Calcineurin b subunit (Protein phosphatase 2b regulatory subunit)-like protein (At3g18430), Arabidopsis thaliana

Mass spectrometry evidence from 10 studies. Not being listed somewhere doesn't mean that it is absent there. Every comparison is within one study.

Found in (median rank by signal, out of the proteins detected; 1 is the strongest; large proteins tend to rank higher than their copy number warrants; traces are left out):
* leaf epidermis (Arabidopsis thaliana with Fusarium graminearum) — rank 2000 of 3600 (1 study)
* whole plant — rank 2600 of 5400 (4 studies, 2000 to 3500)
* seed — rank 3200 of 7800 (1 study)
* leaf epidermis — rank 2400 of 3700 (1 study)
* seedling — rank 3500 of 5000 (3 studies, 2100 to 3600)

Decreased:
* carbon starvation vs control with carbon, in atg5 knockout — Arabidopsis thaliana plants — quantified only in atg5 control (n=4)

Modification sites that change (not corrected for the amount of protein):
* K114 ubiquitination (K-ε-GG) (AT3G18430): dexamethasone (10 µM, 6 h, VND7 induction) vs mock, in VND7-VP16-GR line — 10-day-old Arabidopsis thaliana seedlings — 1.6x lower (n=4)